CD630_21540 – ATP/GTP-binding protein in Clostridioides difficile

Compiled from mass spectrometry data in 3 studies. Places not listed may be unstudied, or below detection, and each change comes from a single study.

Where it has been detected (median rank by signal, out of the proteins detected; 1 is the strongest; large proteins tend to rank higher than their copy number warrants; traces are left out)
* cultured cells: no. 620 of 1600 (3 studies, 610 to 660)
* cultured cells (Clostridioides difficile with Agathobacter rectalis): no. 850 of 1700 (1 study)

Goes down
* co-culture with Agathobacter rectalis vs mono-culture, in Clostridioides difficile 630 grown anaerobically in mGAM medium: 1.5-fold (n=4)